== Phosphorus limitation versus nutrient-replete growth in Trichodesmium erythraeum IMS101 at 380 ppm CO2 ==

Cultures of the nitrogen-fixing cyanobacterium Trichodesmium erythraeum IMS101, selected for years at 380 ppm CO2, were compared under phosphorus limitation (0.25 µM phosphate) and nutrient-replete conditions (10 µM phosphate), both with 250 nM iron. The phosphorus-limited cultures were derived by adding iron back to a line that had been co-limited by iron and phosphorus for about a year. Trichodesmium can use organic phosphonates as an alternative phosphorus source.

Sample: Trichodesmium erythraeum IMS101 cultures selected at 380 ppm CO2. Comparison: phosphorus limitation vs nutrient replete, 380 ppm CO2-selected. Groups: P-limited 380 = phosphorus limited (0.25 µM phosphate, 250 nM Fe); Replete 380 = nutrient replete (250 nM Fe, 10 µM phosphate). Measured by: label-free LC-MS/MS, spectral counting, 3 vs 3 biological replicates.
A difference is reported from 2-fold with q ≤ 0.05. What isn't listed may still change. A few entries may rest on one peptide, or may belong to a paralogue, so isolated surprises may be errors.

Of 1906 proteins compared, 7 were higher and 5 lower in “P-limited 380” than in “Replete 380”.

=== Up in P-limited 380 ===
gene or accession,protein,fold change
gi|113477299,hypothetical protein,14x
gi|113476970,hemolysin-type calcium-binding protein,4.2x
gi|113478319,phosphonate ABC transporter periplasmic phosphonate-binding protein,4x
gi|113477034,phosphate ABC transporter substrate-binding protein,2.7x

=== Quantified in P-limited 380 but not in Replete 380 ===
gene or accession,name,replicates detected
gi|113478329,phosphonate metabolism protein PhnM,3/3
gi|113478325,phosphonate metabolism protein,3/3
gi|113478327,ABC transporter-like protein,3/3

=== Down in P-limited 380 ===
gene or accession,protein,fold change
gi|113474669,5-methyltetrahydropteroyltriglutamate/homocysteine S-methyltransferase,2.8x

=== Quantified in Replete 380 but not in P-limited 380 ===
id,protein name,replicates detected
gi|113476965,DSH-like,3/3
gi|113474219,engA gene product,3/3
gi|113475235,hypothetical protein,3/3
gi|113476540,D-alanine--D-alanine ligase,3/3

The phosphate ABC transporter substrate-binding protein and a periplasmic phosphonate-binding protein increase under phosphorus limitation. PhnM and a second phosphonate metabolism protein are detected only in the limited cultures. Together these are classic signs of phosphorus scavenging.